== Whole-cell proteome of Helicobacter pylori 26695 lacking thiol peroxidase (tpx) versus wild type ==

Thiol peroxidase (Tpx) is a thioredoxin-dependent peroxiredoxin that removes peroxides and helps Helicobacter pylori survive oxidative stress. The tpx gene was deleted in strain 26695, and independently picked deletion clones were compared with the parental strain after growth to stationary phase. Whole-cell proteomes were measured by label-free mass spectrometry.

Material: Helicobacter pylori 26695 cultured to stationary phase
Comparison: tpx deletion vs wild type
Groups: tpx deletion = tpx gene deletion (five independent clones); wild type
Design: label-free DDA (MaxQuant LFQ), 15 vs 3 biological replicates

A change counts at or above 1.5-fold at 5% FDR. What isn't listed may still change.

Of 1008 proteins tested, none was higher and 1 lower in “tpx deletion” than in “wild type”.

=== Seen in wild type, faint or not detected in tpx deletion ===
Gene	Name	Replicates detected
tpx	Thiol peroxidase	3/3

Thiol peroxidase was not detected in the deletion clones, confirming loss of the protein. No other protein changed significantly.